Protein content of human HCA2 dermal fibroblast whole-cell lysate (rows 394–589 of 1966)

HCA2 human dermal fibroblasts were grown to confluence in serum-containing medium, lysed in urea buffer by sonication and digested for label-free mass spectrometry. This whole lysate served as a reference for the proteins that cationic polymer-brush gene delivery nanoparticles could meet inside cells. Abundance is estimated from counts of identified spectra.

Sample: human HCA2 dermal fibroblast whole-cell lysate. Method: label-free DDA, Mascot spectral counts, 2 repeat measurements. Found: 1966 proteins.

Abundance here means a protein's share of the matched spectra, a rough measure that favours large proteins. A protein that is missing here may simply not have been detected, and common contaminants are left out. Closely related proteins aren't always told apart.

394. RPS7 Small ribosomal subunit protein eS7: 640 ppm
395. SAMHD1 Deoxynucleoside triphosphate triphosphohydrolase SAMHD1: 640 ppm
396. COPE Coatomer subunit epsilon: 640 ppm
397. CNDP2 Cytosolic non-specific dipeptidase: 630 ppm
398. ATP6V1A V-type proton ATPase catalytic subunit A: 630 ppm
399. OAT Ornithine aminotransferase, mitochondrial: 630 ppm
400. ADD3 Gamma-adducin: 630 ppm
401. PSMA7 Proteasome subunit alpha type-7: 630 ppm
402. NIBAN2 Protein Niban 2: 630 ppm
403. PPP2R1A Serine/threonine-protein phosphatase 2A 65 kDa regulatory subunit A alpha isoform: 630 ppm
404. NSFL1C NSFL1 cofactor p47: 620 ppm
405. VPS35 Vacuolar protein sorting-associated protein 35: 620 ppm
406. EIF4B Eukaryotic translation initiation factor 4B: 620 ppm
407. PRPF19 Pre-mRNA-processing factor 19: 620 ppm
408. UBQLN1 Ubiquilin-1: 620 ppm
409. CSTB Cystatin-B: 620 ppm
410. TOM1 Target of Myb1 membrane trafficking protein: 620 ppm
411. TARS1 Threonine--tRNA ligase 1, cytoplasmic: 620 ppm
412. CNN3 Calponin-3: 610 ppm
413. SEC23A Protein transport protein Sec23A: 610 ppm
414. FYCO1 FYVE and coiled-coil domain-containing protein 1: 610 ppm
415. LTA4H Leukotriene A-4 hydrolase: 610 ppm
416. LRPPRC Leucine-rich PPR motif-containing protein, mitochondrial: 600 ppm
417. PYGB Glycogen phosphorylase, brain form: 600 ppm
418. PLIN2 Perilipin-2: 600 ppm
419. EFHD2 EF-hand domain-containing protein D2: 600 ppm
420. FH Fumarate hydratase, mitochondrial: 600 ppm
421. XPO1 Exportin-1: 600 ppm, found in 1 of 2
422. GCN1 Stalled ribosome sensor GCN1: 600 ppm, found in 1 of 2
423. PUF60 Poly(U)-binding-splicing factor PUF60: 600 ppm
424. MIF Macrophage migration inhibitory factor: 600 ppm
425. EIF6 Eukaryotic translation initiation factor 6: 600 ppm
426. SNX3 Sorting nexin-3: 600 ppm
427. GOLGA3 Golgin subfamily A member 3: 590 ppm
428. SEC31A Protein transport protein Sec31A: 590 ppm
429. GDI1 Rab GDP dissociation inhibitor alpha: 590 ppm
430. RPN2 Dolichyl-diphosphooligosaccharide--protein glycosyltransferase subunit 2: 580 ppm
431. COPA Coatomer subunit alpha: 580 ppm, found in 1 of 2
432. TBCA Tubulin-specific chaperone A: 570 ppm
433. NANS N-acetylneuraminate-9-phosphate synthase: 570 ppm
434. EIF3H Eukaryotic translation initiation factor 3 subunit H: 570 ppm
435. MANF Mesencephalic astrocyte-derived neurotrophic factor: 570 ppm
436. FKBP4 Peptidyl-prolyl cis-trans isomerase FKBP4: 570 ppm
437. RPS15 Small ribosomal subunit protein uS19: 570 ppm
438. TFG Protein TFG: 570 ppm
439. HADHB Trifunctional enzyme subunit beta, mitochondrial: 570 ppm
440. CAPZA2 F-actin-capping protein subunit alpha-2: 570 ppm
441. GOT2 Aspartate aminotransferase, mitochondrial: 570 ppm
442. ADD1 Alpha-adducin: 570 ppm
443. PPP1R7 Protein phosphatase 1 regulatory subunit 7: 560 ppm
444. EIF2S1 Eukaryotic translation initiation factor 2 subunit 1: 560 ppm
445. AP2A1 AP-2 complex subunit alpha-1: 560 ppm
446. ACSL4 Long-chain-fatty-acid--CoA ligase 4: 560 ppm
447. ERC1 ELKS/Rab6-interacting/CAST family member 1: 560 ppm
448. MYO1C Unconventional myosin-Ic: 560 ppm
449. CBR3 Carbonyl reductase [NADPH] 3: 550 ppm
450. GOLGA4 Golgin subfamily A member 4: 550 ppm
451. ENO2 Gamma-enolase: 550 ppm
452. RPS19 Small ribosomal subunit protein eS19: 550 ppm
453. ELAVL1 ELAV-like protein 1: 550 ppm
454. EIF3I Eukaryotic translation initiation factor 3 subunit I: 550 ppm
455. ERP44 Endoplasmic reticulum resident protein 44: 550 ppm
456. TMEM263 Transmembrane protein 263: 550 ppm
457. NAGK N-acetyl-D-glucosamine kinase: 550 ppm
458. SBDS Ribosome maturation protein SBDS: 550 ppm
459. RPS17 Small ribosomal subunit protein eS17: 550 ppm
460. BLVRB Flavin reductase (NADPH): 550 ppm
461. RBMX RNA-binding motif protein, X chromosome: 550 ppm
462. MAPRE1 Microtubule-associated protein RP/EB family member 1: 550 ppm
463. ATP5PD ATP synthase peripheral stalk subunit d, mitochondrial: 550 ppm
464. SEPTIN10 Septin-10: 550 ppm
465. YWHAH 14-3-3 protein eta: 540 ppm
466. RPS2 Small ribosomal subunit protein uS5: 540 ppm
467. RAB1B Ras-related protein Rab-1B: 540 ppm
468. USO1 General vesicular transport factor p115: 530 ppm
469. NPEPPS Puromycin-sensitive aminopeptidase: 530 ppm, found in 1 of 2
470. CLIP1 CAP-Gly domain-containing linker protein 1: 530 ppm
471. DAB2 Disabled homolog 2: 530 ppm
472. RBM14 RNA-binding protein 14: 530 ppm
473. COL1A2 Collagen alpha-2(I) chain: 530 ppm
474. PCMT1 Protein-L-isoaspartate(D-aspartate) O-methyltransferase: 530 ppm
475. RAB11FIP5 Rab11 family-interacting protein 5: 530 ppm
476. SHMT2 Serine hydroxymethyltransferase, mitochondrial: 530 ppm
477. UCHL3 Ubiquitin carboxyl-terminal hydrolase isozyme L3: 530 ppm
478. AIFM1 Apoptosis-inducing factor 1, mitochondrial: 530 ppm
479. EIF3G Eukaryotic translation initiation factor 3 subunit G: 530 ppm
480. CACYBP Calcyclin-binding protein: 530 ppm
481. FABP3 Fatty acid-binding protein, heart: 520 ppm
482. ZC3HAV1 Zinc finger CCCH-type antiviral protein 1: 520 ppm
483. STOML2 Stomatin-like protein 2, mitochondrial: 520 ppm
484. ALDH7A1 Alpha-aminoadipic semialdehyde dehydrogenase: 520 ppm
485. HLA-A HLA class I histocompatibility antigen, A alpha chain: 520 ppm
486. NUCB2 Nucleobindin-2: 520 ppm
487. DYNC1I2 Cytoplasmic dynein 1 intermediate chain 2: 520 ppm
488. APEX1 DNA repair nuclease/redox regulator APEX1: 520 ppm
489. ARPC2 Actin-related protein 2/3 complex subunit 2: 520 ppm
490. SCRN1 Secernin-1: 510 ppm
491. HNRNPUL2 Heterogeneous nuclear ribonucleoprotein U-like protein 2: 510 ppm
492. SNRNP200 U5 small nuclear ribonucleoprotein 200 kDa helicase: 510 ppm, found in 1 of 2
493. CAND1 Cullin-associated NEDD8-dissociated protein 1: 510 ppm, found in 1 of 2
494. COPB2 Coatomer subunit beta': 510 ppm, found in 1 of 2
495. RPL23A Large ribosomal subunit protein uL23: 510 ppm
496. SH3GL1 Endophilin-A2: 510 ppm
497. ARL3 ADP-ribosylation factor-like protein 3: 500 ppm
498. GRN Progranulin: 500 ppm
499. PSMA5 Proteasome subunit alpha type-5: 500 ppm
500. HEXB Beta-hexosaminidase subunit beta: 500 ppm
501. MMP2 72 kDa type IV collagenase: 500 ppm
502. PXN Paxillin: 500 ppm
503. H2AC1/H2AX Histone H2A type 1-A: 500 ppm
504. TARDBP TAR DNA-binding protein 43: 500 ppm
505. DLST Dihydrolipoyllysine-residue succinyltransferase component of 2-oxoglutarate dehydrogenase complex, mitochondrial: 500 ppm
506. DNAJA1 DnaJ homolog subfamily A member 1: 500 ppm
507. DLD Dihydrolipoyl dehydrogenase, mitochondrial: 500 ppm
508. RANBP2 E3 SUMO-protein ligase RanBP2: 500 ppm
509. WARS1 Tryptophan--tRNA ligase, cytoplasmic: 500 ppm
510. USP14 Ubiquitin carboxyl-terminal hydrolase 14: 500 ppm
511. EHD1 EH domain-containing protein 1: 490 ppm
512. KANK2 KN motif and ankyrin repeat domain-containing protein 2: 490 ppm
513. LRRFIP2 Leucine-rich repeat flightless-interacting protein 2: 490 ppm
514. PDXK Pyridoxal kinase: 490 ppm
515. PSMD4 26S proteasome non-ATPase regulatory subunit 4: 480 ppm
516. UACA Uveal autoantigen with coiled-coil domains and ankyrin repeats: 480 ppm
517. DCPS m7GpppX diphosphatase: 480 ppm
518. SUGT1 Protein SGT1 homolog: 480 ppm
519. CUTA Protein CutA: 480 ppm
520. RPS12 Small ribosomal subunit protein eS12: 480 ppm
521. PNP Purine nucleoside phosphorylase: 480 ppm
522. KRT18 Keratin, type I cytoskeletal 18: 480 ppm
523. TPT1 Translationally-controlled tumor protein: 480 ppm
524. ATP6V1C1 V-type proton ATPase subunit C 1: 480 ppm
525. CS Citrate synthase, mitochondrial: 480 ppm
526. UAP1L1 UDP-N-acetylhexosamine pyrophosphorylase-like protein 1: 480 ppm
527. EEF1G Elongation factor 1-gamma: 480 ppm
528. SCRN2 Secernin-2: 480 ppm
529. COMT Catechol O-methyltransferase: 480 ppm
530. FLOT1 Flotillin-1: 480 ppm
531. B2M Beta-2-microglobulin: 480 ppm
532. HSD17B4 Peroxisomal multifunctional enzyme type 2: 480 ppm
533. OTUB1 Ubiquitin thioesterase OTUB1: 480 ppm
534. NT5E 5'-nucleotidase: 480 ppm
535. ACTR2 Actin-related protein 2: 480 ppm
536. RACK1 Small ribosomal subunit protein RACK1: 480 ppm
537. ARF1/ARF3 ADP-ribosylation factor 1: 470 ppm
538. CDC42 Cell division control protein 42 homolog: 470 ppm
539. HNRNPC Heterogeneous nuclear ribonucleoproteins C1/C2: 470 ppm
540. EEF1D Elongation factor 1-delta: 470 ppm
541. EIF4G1 Eukaryotic translation initiation factor 4 gamma 1: 470 ppm
542. CAPN2 Calpain-2 catalytic subunit: 470 ppm, found in 1 of 2
543. ATP6V1E1 V-type proton ATPase subunit E 1: 460 ppm
544. PPA2 Inorganic pyrophosphatase 2, mitochondrial: 460 ppm
545. YAP1 Transcriptional coactivator YAP1: 460 ppm
546. NUDC Nuclear migration protein nudC: 460 ppm
547. PRDX2 Peroxiredoxin-2: 460 ppm
548. AIP AH receptor-interacting protein: 460 ppm
549. FUBP1 Far upstream element-binding protein 1: 460 ppm
550. VBP1 Prefoldin subunit 3: 460 ppm
551. AKR7A2 Aflatoxin B1 aldehyde reductase member 2: 460 ppm
552. ERP29 Endoplasmic reticulum resident protein 29: 460 ppm
553. SUCLG1 Succinate--CoA ligase [ADP/GDP-forming] subunit alpha, mitochondrial: 460 ppm
554. CORO1B Coronin-1B: 460 ppm
555. ISG15 Ubiquitin-like protein ISG15: 460 ppm
556. SDCBP Syntenin-1: 460 ppm
557. REXO2 Oligoribonuclease, mitochondrial: 460 ppm
558. SERPINB2 Plasminogen activator inhibitor 2: 460 ppm
559. RPL8 Large ribosomal subunit protein uL2: 460 ppm
560. PCBP2 Poly(rC)-binding protein 2: 460 ppm
561. ROCK1 Rho-associated protein kinase 1: 460 ppm
562. TMPO Lamina-associated polypeptide 2, isoform alpha: 450 ppm
563. SMC3 Structural maintenance of chromosomes protein 3: 450 ppm
564. DUT Deoxyuridine 5'-triphosphate nucleotidohydrolase, mitochondrial: 450 ppm
565. YWHAG 14-3-3 protein gamma: 450 ppm
566. NNMT Nicotinamide N-methyltransferase: 450 ppm
567. OGDH 2-oxoglutarate dehydrogenase complex component E1: 450 ppm
568. ATP2A2 Sarcoplasmic/endoplasmic reticulum calcium ATPase 2: 450 ppm
569. RPLP0 Large ribosomal subunit protein uL10: 440 ppm
570. HUWE1 E3 ubiquitin-protein ligase HUWE1: 440 ppm
571. FUS RNA-binding protein FUS: 440 ppm
572. LAMC1 Laminin subunit gamma-1: 440 ppm
573. TCEA1/TCEA2 Transcription elongation factor A protein 1: 440 ppm
574. HPCAL1 Hippocalcin-like protein 1: 440 ppm
575. DBI Acyl-CoA-binding protein: 440 ppm
576. LPXN Leupaxin: 440 ppm
577. PSAT1 Phosphoserine aminotransferase: 440 ppm
578. GPNMB Transmembrane glycoprotein NMB: 430 ppm
579. RPL30 Large ribosomal subunit protein eL30: 430 ppm
580. FHL1 Four and a half LIM domains protein 1: 430 ppm
581. ARPC5 Actin-related protein 2/3 complex subunit 5: 430 ppm
582. ARHGAP17 Rho GTPase-activating protein 17: 430 ppm
583. CTNND1 Catenin delta-1: 430 ppm
584. CNPY2 Protein canopy homolog 2: 430 ppm
585. LIMS1 LIM and senescent cell antigen-like-containing domain protein 1: 430 ppm
586. TRIM25 E3 ubiquitin/ISG15 ligase TRIM25: 430 ppm
587. PSMA4 Proteasome subunit alpha type-4: 430 ppm
588. TXNL1 Thioredoxin-like protein 1: 430 ppm
589. ALDH18A1 Delta-1-pyrroline-5-carboxylate synthase: 430 ppm